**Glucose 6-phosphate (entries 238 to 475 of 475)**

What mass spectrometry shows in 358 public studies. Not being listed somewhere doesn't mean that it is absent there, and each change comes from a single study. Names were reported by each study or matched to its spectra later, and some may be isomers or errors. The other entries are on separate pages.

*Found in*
* edible part (Musa acuminata)	1 study
* leaf (Nicotiana tabacum)	1 study
* leaf (Nicotiana tabacum with Cucumber mosaic virus)	1 study
* cultured cells (Nitzschia lecointei)	1 study
* edible part (Ocimum basilicum)	1 study
* leaf (Ocimum basilicum)	1 study
* skeletal muscle (Oryctolagus cuniculus)	1 study
* leaf (Oryza sativa)	1 study
* grain (Oryza sativa)	1 study
* whole plant (Oryza sativa)	1 study
* fruit (Phoenix dactylifera)	1 study
* leaf (Populus tremula x Populus tremuloides)	1 study
* cultured cells (Porphyromonas gingivalis)	1 study
* edible part (Prunus persica)	1 study
* acorn (Quercus ilex)	1 study
* leaf (Quercus ilex)	1 study
* root (Quercus ilex)	1 study
* duodenum (Rattus norvegicus)	1 study
* ileum (Rattus norvegicus)	1 study
* placenta (Rattus norvegicus)	1 study
* retina (Rattus norvegicus)	1 study
* blood serum (Rattus norvegicus)	1 study
* esophageal epithelium (Rattus norvegicus)	1 study
* cerebral cortex (Rattus norvegicus)	1 study
* right atrium (Rattus norvegicus)	1 study
* bone mesenchymal stem cells (Rattus norvegicus)	1 study
* INS-1 832/13 cells (Rattus norvegicus)	1 study
* cultured cells (Salmonella enterica)	1 study
* cultured cells (Salmonella enterica subsp. enterica serovar Typhimurium)	1 study
* adult female worms (Schistosoma mansoni)	1 study
* ovary (Solanum lycopersicum)	1 study
* seed (Solanum lycopersicum with Solanum pimpinellifolium)	1 study
* edible part (Solanum lycopersicum)	1 study
* fruit (Solanum lycopersicum)	1 study
* edible part (Solanum tuberosum)	1 study
* edible part (Spinacia oleracea)	1 study
* cultured cells (Staphylococcus aureus)	1 study
* feces (Sus scrofa)	1 study
* feces (Sus scrofa with Escherichia coli)	1 study
* cultured cells (Symbiodinium microadriaticum)	1 study
* blood plasma (Tamiasciurus hudsonicus)	1 study
* root (Thesium chinense)	1 study
* haustorium (Thesium chinense)	1 study
* cultured cells (Trypanosoma brucei brucei)	1 study
* seed (Vigna unguiculata)	1 study
* tadpole (Xenopus tropicalis)	1 study
* whole tadpole (Xenopus tropicalis)	1 study
* shoot (Zea mays)	1 study
* edible part (Zea mays)	1 study
* leaf (Zea mays)	1 study
* kernel (Zea mays)	1 study
* gut (microbial community with Mus musculus)	1 study
* small intestine contents (microbial community with Mus musculus)	1 study
* cecal contents (microbial community with Mus musculus)	1 study
* cecal microbiota (microbial community)	1 study
* feces (microbial community with Mus musculus)	1 study
* seawater (microbial community)	1 study
* cultured cells (microbial community)	1 study
* oceanic water column (microbial community)	1 study

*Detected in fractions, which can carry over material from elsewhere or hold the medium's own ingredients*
* cultured cells, culture medium (Escherichia coli)	2 studies
* cultured cells, culture medium (Acinetobacter johnsonii)	1 study
* cultured cells, culture medium (Acinetobacter radioresistens)	1 study
* cultured cells, culture medium (Acutalibacter muris)	1 study
* cultured cells, culture medium (Akkermansia muciniphila)	1 study
* cultured cells, culture medium (Bacteroides caecimuris)	1 study
* cultured cells, culture medium (Bifidobacterium animalis)	1 study
* cultured cells, culture medium (Clostridium innocuum)	1 study
* cultured cells, culture medium (Enterocloster clostridioformis)	1 study
* cultured cells, culture medium (Enterococcus faecalis)	1 study
* cultured cells, culture medium (Flavonifractor plautii)	1 study
* cardiac fibroblasts, culture medium (Homo sapiens)	1 study
* induced neural stem cells, culture medium (Homo sapiens)	1 study
* CAR-T cells, culture medium (Homo sapiens)	1 study
* erythrocyte culture medium, culture medium (Homo sapiens)	1 study
* erythrocyte culture medium, culture medium (Homo sapiens with Babesia divergens)	1 study
* lymphoblastoid cell lines, culture medium (Homo sapiens)	1 study
* cultured cells, culture medium (Limosilactobacillus reuteri)	1 study
* cultured cells, culture medium (Muribaculum intestinale)	1 study
* heart interstitial fluid, interstitial fluid (Mus musculus)	1 study
* kidney interstitial fluid, interstitial fluid (Mus musculus)	1 study
* liver interstitial fluid, interstitial fluid (Mus musculus)	1 study
* lung interstitial fluid, interstitial fluid (Mus musculus)	1 study
* cultured cells, culture medium (Turicimonas muris)	1 study

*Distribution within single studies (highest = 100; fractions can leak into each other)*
* Quercus ilex: leaf 100, root 36, acorn 9
* Mus musculus: liver 100, heart 27, lung 16, kidney 15
* Mus musculus: liver interstitial fluid interstitial fluid 100, kidney interstitial fluid interstitial fluid 39, heart interstitial fluid interstitial fluid 10, lung interstitial fluid interstitial fluid 9

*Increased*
* MDI differentiation day 4 vs undifferentiated [mouse 3T3-L1 cells]: 3.1-fold (n=3)
* MDI differentiation day 8 vs undifferentiated [mouse 3T3-L1 cells]: 2.3-fold (n=3)
* day 7 of differentiation vs day 0, control siRNA [mouse 3T3-L1 cells]: 6.2-fold (n=3)
* dimethyl-α-KG vs none, Idh3b siRNA, day 7 of differentiation [mouse 3T3-L1 cells]: 2-fold (n=3)
* 786-M2A ccRCC cells vs HK2 renal epithelial cells [human 786-M2A clear cell renal carcinoma metastatic cells cultured in Plasmax with 2.5% FBS vs human HK2 renal proximal tubule epithelial cells cultured in Plasmax with 2.5% FBS]: 1.7-fold (n=12)
* vemurafenib-resistant vs parental [human A375 melanoma cells]: 1.6-fold (n=4)
* ascorbate vs no ascorbate (24 h) [unpaired adult female Schistosoma mansoni worms cultured in vitro]: 1.8-fold (n=5)
* 0.40% MgSO4 vs 0.01% MgSO4 [biofilms of Escherichia coli grown for 72 h in CFA medium]: 3-fold (n=5)
* Pseudomonas aeruginosa infection vs not infected, both burned [serum of mice]: 13-fold (n=3)
* moderate COVID-19 vs SARS-CoV-2 negative [serum of patients tested for SARS-CoV-2]: 4.7-fold (n=15)
* LPS (24 h) vs untreated, in wild type [mouse bone marrow-derived macrophages]: 5.2-fold (n=5)
* galactose vs glucose as sole sugar source [Mycobacterium tuberculosis-infected bone marrow-derived macrophages from C57BL/6 mice, differentiated in culture with M-CSF]: 7.5-fold (n=3)
* PTEN, TP53, CDKN2A and CDKN2B knockout vs wild type, both 4 months old [human iPSC-derived brain organoids]: 1.9-fold (n=5)
* PMM2-CDG vs control [human brain organoids grown in culture for 160 days]: 31-fold (n=3)
* 1 uM Fasnall vs untreated [human BT-474 breast cancer cells (intracellular metabolites)]: 2.6-fold (n=3)
* 5 uM Fasnall vs untreated [human BT-474 breast cancer cells (intracellular metabolites)]: 5.6-fold (n=3)
* 5 mM dimethylmalonate vs untreated [human BT-474 breast cancer cells (intracellular metabolites)]: 1.7-fold (n=3)
* tamoxifen (24 h, FOXO1-ER activation) vs vehicle [C2C12 myoblasts expressing FOXO1-estrogen receptor fusion protein]: 3-fold (n=3)
* Sirt2 knockout vs wild type [CD8+ T cells purified from mouse spleen and stimulated with anti-CD3 for 72 h]: 2.7-fold (n=4)
* fiber-rich vs fiber-free diet, both colonized with 14SM [cecal contents of BALB/c mice colonized with a 14-member synthetic human gut microbiota]: 19-fold (n=4)
* delta-aqpZ vs wild type, both 2 days in 5 mM glucose [Synechocystis sp. PCC 6803 GT strain cells]: 6.2-fold (n=7)
* 1% CO2 vs ambient CO2 [Synechococcus elongatus PCC 11802 cells grown in shake flasks]: 3.6-fold (n=3)
* vcdRP expression plasmid vs empty plasmid in vcdRP deletion, exponential phase [Vibrio cholerae cells grown in LB medium]: 4-fold (n=3)
* ccpA mutant vs wild type, 3 h [Staphylococcus aureus UAMS-1 cells grown in TSB with 14 mM glucose]: 2.3-fold (n=3)
* Clostridium innocuum culture vs uninoculated medium [culture supernatant of Clostridium innocuum grown anaerobically in modified BHI broth vs uninoculated modified BHI broth processed like culture supernatants]: 5-fold (n=4)
* Bacteroides caecimuris culture vs uninoculated medium [culture supernatant of Bacteroides caecimuris grown anaerobically in modified BHI broth vs uninoculated modified BHI broth processed like culture supernatants]: 2.5-fold (n=4)
* Enterococcus faecalis culture vs uninoculated medium [culture supernatant of Enterococcus faecalis grown anaerobically in modified BHI broth vs uninoculated modified BHI broth processed like culture supernatants]: 2.3-fold (n=4)
* Muribaculum intestinale culture vs uninoculated medium [culture supernatant of Muribaculum intestinale grown anaerobically in modified BHI broth vs uninoculated modified BHI broth processed like culture supernatants]: 2.2-fold (n=4); this study has 2 more such comparisons
* 20 mM phosphate vs low phosphate, both iron-replete, 6 h [Cryptococcus neoformans H99 cells grown in liquid culture]: 2.4-fold (n=4)
* Babesia divergens infection vs uninfected [culture supernatant of human A+ erythrocyte cultures]: 15-fold (n=5)
* SHIN1 (48 h) vs vehicle [lineage-depleted erythroid progenitor cells from E14.5 mouse fetal liver, expanded in culture]: 1.8-fold (n=3)
* Bacteroides acidifaciens colonization vs germ-free [feces of germ-free C57BL/6 mice]: quantified only in B. acidifaciens (n=4)
* high-cellulose purified diet with 8% inulin vs low-fiber purified diet, both with anti-PD-1 [feces of female C57BL/6J mice bearing subcutaneous tumors]: 21-fold (n=6)
* Fh1 knockout vs Fh1fl/fl, both with non-targeting siRNA [mouse Fh1-/- kidney-derived cell clones CL1 and CL19 vs mouse Fh1fl/fl kidney-derived cells]: 2-fold (n=5)
* ischemia-reperfusion injury vs no injury, in sedentary rats [hearts of Sprague-Dawley rats, ex vivo perfused]: 2.9-fold (n=10)
* ischemia-reperfusion injury vs no injury, in exercise-trained rats [hearts of Sprague-Dawley rats, ex vivo perfused]: 2.4-fold (n=8)
* LPS (3 mg/kg, 18 h) vs sham control [hearts of young adult (10-week-old) male C57BL/6J mice]: 3.3-fold (n=6)
* UQCRC1 knockout vs wild type [human HEK293T cells]: 2.3-fold (n=6)
* 30 mM glucose vs 5 mM glucose [Schwann cells derived from human pluripotent stem cells]: 5.6-fold (n=4)
* bupropion vs no drug, both in 30 mM glucose [Schwann cells derived from human pluripotent stem cells]: 1.6-fold (n=4)
* metformin 25 mg/kg oral vs saline [ileum of adult male rats fasted for 24 h]: 6.6-fold (n=4)
* 10 mM fructose (24 h) vs control [mouse intestinal organoids cultured in IntestiCult medium]: 1.9-fold (n=3)
* fragile X syndrome vs isogenic control [human iPSC-derived forebrain excitatory neurons after 4 weeks of maturation]: 1.8-fold (n=3)
* severe hyperglycemia (streptozotocin diabetes, standard insulin) vs non-diabetic control [kidney cortex of male Sprague Dawley rats]: 2.5-fold (n=12)
* 2.0% PEG6000 vs no PEG6000 in AtGolS2 line 5 [leaves of in vitro cultured hybrid aspen T89 shoots]: 1.9-fold (n=5)
* 2.0% PEG6000 vs no PEG6000 in AtGolS2 line 14 [leaves of in vitro cultured hybrid aspen T89 shoots]: 2-fold (n=5)
* methyl jasmonate vs mock-sprayed control [leaves of 4-week-old Brassica nigra plants]: 1.5-fold (n=10)
* streptozotocin-induced diabetes vs non-diabetic, both on normal control diet [liver of adult male C57BL/6J mice fasted 16 h and then fed a liquid diet]: 1.6-fold (n=8)
* pregnancy day 11-13 vs nulliparous [liver of female rats]: 1.6-fold (n=4)
* pregnancy day 18-20 vs nulliparous [liver of female rats]: 2-fold (n=6)
* lactation day 10 vs nulliparous [liver of female rats]: 1.8-fold (n=5)
* chronic 1% CCl4 vs olive oil control [liver of mice]: 1.6-fold (n=6)
* chronic 5% CCl4 vs olive oil control [liver of mice]: 2.1-fold (n=6)
* chronic 10% CCl4 vs olive oil control [liver of mice]: 2.3-fold (n=6)
* high-fat diet vs normal chow diet [liver of adult male and female C57BL/6J mice]: 2-fold (n=39)
* homocysteine medium (24 h) vs methionine medium [human MDA-MB-468 breast cancer cells]: 2.1-fold (n=4)
* homocysteine medium (48 h) vs methionine medium [human MDA-MB-468 breast cancer cells]: 1.8-fold (n=4)
* adaptation to 25 uM cystine for 4 weeks vs control [human MiaPaCa-2 pancreatic cancer cells]: 1.9-fold (n=3)
* BCS vs vehicle [human NALM6 leukemia cells]: 3-fold (n=3)
* BCS copper chelation (6-8 days) vs vehicle [human NALM6 B-cell acute lymphoblastic leukemia cells]: 3.1-fold (n=3)
* insulin pre-perfusion before ischemia and reperfusion vs ischemia and reperfusion without insulin [right atrial tissue of ex vivo Langendorff-perfused rat hearts]: 12-fold (n=3)
* soaked 5 h vs control (unsoaked) seeds [seeds of cowpea (Vigna unguiculata)]: 69000000-fold (n=3)
* early imbibition at 25°C (12 h) vs dry seeds [seeds of Lens culinaris cv. Anicia]: 3800000-fold (n=3)
* early imbibition at 30°C (8 h) vs dry seeds [seeds of Lens culinaris cv. Anicia]: 3900000-fold (n=3)
* Ky-2 plus NaCl vs NaCl alone, 24 h [whole seedlings of Arabidopsis thaliana Col-0 grown in liquid culture]: 1.7-fold (n=5)
* Ky-2 vs untreated, no NaCl [whole seedlings of Arabidopsis thaliana Col-0 grown in liquid culture]: 1.5-fold (n=3)
* BCS vs vehicle [human SEM leukemia cells]: 2.3-fold (n=3)
* 50 uM BCS for 14 days vs vehicle, in RFP-expressing cells [human SEM leukemia cells expressing RFP]: 1.6-fold (n=3)
* 100 µM TTM (6 h) vs DMSO (2 h) [human SEM leukemia cells]: 4-fold (n=3)
* BCS copper chelation (6-8 days) vs vehicle [human SEM B-cell acute lymphoblastic leukemia cells]: 1.7-fold (n=3)
* day 12 vs day 0 of adipogenic differentiation [human SGBS cells during adipogenic differentiation]: 6.6-fold (n=6)
* rosiglitazone vs untreated differentiation [human SGBS cells differentiated in culture into adipocytes]: 12-fold (n=4)
* mdx/mTR vs wild type [tibialis anterior muscle of mice]: 6.5-fold (n=6)
* BST204 200 mg/kg plus 5-FU vs 5-FU alone, in tumor-bearing mice [skeletal muscle of BALB/c mice]: 6.1-fold (n=6)
* AP20187 4 h vs vehicle, wild-type ATF4 [human U2OS osteosarcoma cells with AP20187-dimerizable PERK]: 1.5-fold (n=3)
* AP20187 24 h vs vehicle, wild-type ATF4 [human U2OS osteosarcoma cells with AP20187-dimerizable PERK]: 3-fold (n=3)
* AP20187 24 h vs vehicle, ATF4 knockout [human U2OS osteosarcoma cells with AP20187-dimerizable PERK]: 2.4-fold (n=3)
* AP20187 8 h vs vehicle, wild-type ATF4 [human U2OS osteosarcoma cells with AP20187-dimerizable PERK]: 1.6-fold (n=3)
* AP20187 8 h vs vehicle, ATF4 knockout [human U2OS osteosarcoma cells with AP20187-dimerizable PERK]: 1.6-fold (n=3)
* last week before death vs more than 12 weeks before death [urine of patients with lung cancer]: 2-fold (n=26)
* feeding at ZT9-15 vs feeding at ZT21-3, collected at ZT16 [bodies of adult Drosophila melanogaster flies with heads removed]: 1.5-fold (n=6)
* feeding at ZT9-15 vs feeding at ZT21-3, collected at ZT24 [bodies of adult Drosophila melanogaster flies with heads removed]: 1.7-fold (n=6)

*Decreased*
* MDI differentiation day 2 vs undifferentiated [mouse 3T3-L1 cells]: 3.3-fold (n=3)
* Idh3b siRNA vs control siRNA, day 7 of differentiation [mouse 3T3-L1 cells]: 3-fold (n=3)
* IL-1α plus S3QEL1.2 vs IL-1α alone [primary astrocytes cultured from cortex and hippocampus of postnatal wild-type mice]: 1.9-fold (n=4)
* 5-FU vs untreated, in tumor-bearing mice [blood plasma of BALB/c mice]: 2.1-fold (n=6)
* cachectic vs non-cachectic C26 tumor, both on isocaloric feeding [serum of adult male CD2F1 mice bearing C26 colon carcinoma tumors]: 4-fold (n=10)
* BPTES@MNT-coated titanium vs plain titanium [primary bone mesenchymal stem cells of young male rats cultured on titanium substrates]: 2.3-fold (n=3)
* BPTES@MNT/PGA-coated titanium vs plain titanium [primary bone mesenchymal stem cells of young male rats cultured on titanium substrates]: 2.1-fold (n=3)
* G6pd knockout vs G6pd control [activated splenic naive CD8+ T cells from male C57BL/6J mice, cultured with anti-CD3, anti-CD28 and IL-2 for 24 h]: 13-fold (n=3)
* 36 °C vs 22 °C ambient temperature for 7 days [cecal contents of mice]: 1.9-fold (n=10)
* embryonic (E14.5) CSF vs adult female CSF, both fresh [fresh cerebrospinal fluid of CD-1 mice vs fresh cerebrospinal fluid of adult CD-1 mice]: 4.4-fold (n=4)
* embryonic (E14.5) CSF vs adult male CSF, both fresh [fresh cerebrospinal fluid of CD-1 mice vs fresh cerebrospinal fluid of adult CD-1 mice]: 4.7-fold (n=4)
* embryonic (E14.5) CSF vs adult female CSF, both frozen [frozen cerebrospinal fluid of CD-1 mice vs frozen cerebrospinal fluid of adult CD-1 mice]: 3-fold (n=4)
* embryonic (E14.5) CSF vs adult male CSF, both frozen [frozen cerebrospinal fluid of CD-1 mice vs frozen cerebrospinal fluid of adult CD-1 mice]: 4.2-fold (n=4)
* amoxicillin vs vehicle [luminal contents of the colon of C57BL/6 mice]: 34-fold (n=5)
* LPM virulence-inducing medium (4 h) vs LB rich medium [Salmonella Typhimurium ATCC 14028 cells grown in Luria-Bertani medium]: 3.6-fold (n=3)
* LPM virulence-inducing medium (20 h) vs LB rich medium [Salmonella Typhimurium ATCC 14028 cells grown in Luria-Bertani medium]: 9.5-fold (n=3)
* LPM 20 h vs LPM 4 h [Salmonella Typhimurium ATCC 14028 cells grown in Luria-Bertani medium]: 1.9-fold (n=3)
* ridA knockout vs wild type [Salmonella enterica serovar Typhimurium cells grown in M9 minimal medium]: 2.4-fold (n=6)
* VISA mutant 2 vs parent strain MM66 [cells of Staphylococcus aureus hVISA strain MM66]: 2.4-fold (n=3)
* VISA mutant 3 vs parent strain MM66 [cells of Staphylococcus aureus hVISA strain MM66]: 2.3-fold (n=3)
* MIPS15 (1 µM, 5 h) vs DMSO [cultured bloodstream-form Trypanosoma brucei brucei strain 427 cells]: 2.8-fold (n=4)
* 4 °C vs -1 °C, at salinity 32 [axenic cultures of the Antarctic sea-ice diatom Nitzschia lecointei]: 2.2-fold (n=3)
* 4 °C vs -1 °C, at salinity 40 [axenic cultures of the Antarctic sea-ice diatom Nitzschia lecointei]: 1.7-fold (n=3)
* antibiotic mix plus Triton X-100 vs untreated [Breviolum minutum cultures (strain RT2) grown in F/2 medium]: 2.6-fold (n=5)
* amoxicillin vs vehicle [luminal contents of the distal small intestine of C57BL/6 mice]: 4.6-fold (n=6)
* C9orf72 BAC transgene vs wild type, both given saline [frontal cortex of 6-month-old C9orf72 BAC transgenic mice vs frontal cortex of 6-month-old wild-type littermate mice]: 1.7-fold (n=6)
* 7 days hindlimb immobilization vs control [gastrocnemius muscle of 11-week-old male C57BL/6J mice]: 4.8-fold (n=4)
* FoxO1 transgenic vs wild type [gastrocnemius muscle of 11-week-old male C57BL/6J mice]: 1.9-fold (n=4)
* DRP-104 vs untreated [HY19636 mouse pancreatic ductal adenocarcinoma cells]: 2.4-fold (n=3)
* 6Pgd knockdown vs empty vector control [J774A.1 mouse macrophage cells]: 8.4-fold (n=5)
* 100 nM folic acid vs 2,000 nM folic acid (6 days) [human K562 cells cultured in RPMI]: 1.6-fold (n=4)
* IFN-gamma vs untreated [human keratinocyte lines (BS4, HAHA, PAK) in culture]: 6.4-fold (n=3)
* olaparib-resistant (T320) vs drug-naive parental, both off drug [human Kuramochi ovarian cancer cells adapted to 320 uM olaparib vs human Kuramochi ovarian cancer cells, drug-naive parental]: 2.3-fold (n=3)
* blue LED (470 nm) vs white fluorescent light, 1 day at 300 µmol/(m2 s) [third leaf of red leaf lettuce (cv. Banchu Red Fire) seedlings grown hydroponically]: 1.8-fold (n=4)
* red LED (680 nm) vs white fluorescent light, 1 day at 300 µmol/(m2 s) [third leaf of red leaf lettuce (cv. Banchu Red Fire) seedlings grown hydroponically]: 1.6-fold (n=5)
* involution day 8 vs lactation day 10 [liver of female rats]: 1.9-fold (n=5)
* involution day 10 vs lactation day 10 [liver of female rats]: 2.3-fold (n=4)
* 24 h fasted vs fed, both saline-treated [liver of adult male C57BL/6J mice]: 16-fold (n=4)
* beta-thalassemia model vs wild type [liver of aged mice vs liver of aged C57BL/6 mice]: 2.5-fold (n=9)
* bleomycin vs PBS [lungs of adult C57BL/6 mice]: 11-fold (n=5)
* Leishmania donovani infection (36 h) vs uninfected [human monocyte-derived macrophages differentiated with M-CSF]: 6.3-fold (n=5)
* BCS plus copper chloride vs BCS alone [human NALM6 leukemia cells]: 3.2-fold (n=3)
* Tug1 knockdown vs pLKO control [differentiated mouse podocyte cell line cells]: 1.7-fold (n=3)
* primary fibrolamellar carcinoma vs adjacent non-malignant liver [tumor tissue from people with fibrolamellar carcinoma vs liver tissue from people]: 4.3-fold (n=6)
* melanized pupae vs red-eye pupae [whole pupae of the alfalfa leafcutting bee Megachile rotundata]: 2.8-fold (n=20)
* once-weekly prednisone vs vehicle [quadriceps muscle of 6-month-old male DBA/2J-mdx mice]: 10-fold (n=3)
* Babesia divergens infection vs uninfected [human A+ erythrocyte cultures (pellets)]: 27-fold (n=4)
* 25 min ischemia with 30 min reperfusion vs non-ischemic control [right atrial tissue of ex vivo Langendorff-perfused rat hearts]: 7.3-fold (n=3)
* germinated 24 h (30 °C, 6 h light, 110% water) vs soaked 5 h [seeds of cowpea (Vigna unguiculata)]: 3.3-fold (n=3)
* 35 °C vs 25 °C germination, both 12 h light and 140% water [seeds of cowpea (Vigna unguiculata)]: 1.9-fold (n=3)
* BCS with CuCl2 rescue vs BCS alone [human SEM leukemia cells]: 1.7-fold (n=3)
* pyruvate and uridine supplementation vs none, both with 50 uM BCS [human SEM leukemia cells]: 1.5-fold (n=3)
* day 3 vs day 0 of adipogenic differentiation [human SGBS cells during adipogenic differentiation]: 7.2-fold (n=6)
* day 6 vs day 0 of adipogenic differentiation [human SGBS cells during adipogenic differentiation]: 2.8-fold (n=6)
* mild drought vs well watered, both nitrogen sufficient [shoots of Arabidopsis thaliana accession Col-0]: 1.8-fold (n=7)
* combined drought and nitrogen deficiency vs well watered nitrogen sufficient [shoots of Arabidopsis thaliana accession Col-0]: 2-fold (n=8)
* mild drought vs well watered, both nitrogen sufficient [shoots of Arabidopsis thaliana accession Bur-0]: 2.6-fold (n=7)
* combined drought and nitrogen deficiency vs well watered nitrogen sufficient [shoots of Arabidopsis thaliana accession Cvi-0]: 1.9-fold (n=8)
* 5-FU vs untreated, in tumor-bearing mice [skeletal muscle of BALB/c mice]: 12-fold (n=6)

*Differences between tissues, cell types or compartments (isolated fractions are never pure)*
* kidney vs liver [Mus musculus]: 3.1-fold lower (n=3)
* kidney vs liver [Mus musculus]: 3.7-fold lower (n=3)
* kidney vs heart [Mus musculus]: 2.4-fold lower (n=8)
* kidney vs heart interstitial fluid [Mus musculus interstitial fluid]: 2.6-fold higher (n=8)
* leaf vs acorn [Quercus ilex]: 14-fold higher (n=3)
* liver vs kidney [Mus musculus]: 2.9-fold higher (n=3)
* liver vs heart [Mus musculus]: 2.9-fold higher (n=8)
* liver vs heart interstitial fluid [Mus musculus interstitial fluid]: 7.4-fold higher (n=8)
* root vs leaf [Quercus ilex]: 3-fold lower (n=3)
* CNS vs spleen, on copper replete diet [Homo sapiens]: 2.6-fold lower (n=6)
* tumor interstitial fluid vs plasma [Mus musculus]: 17-fold higher (n=14)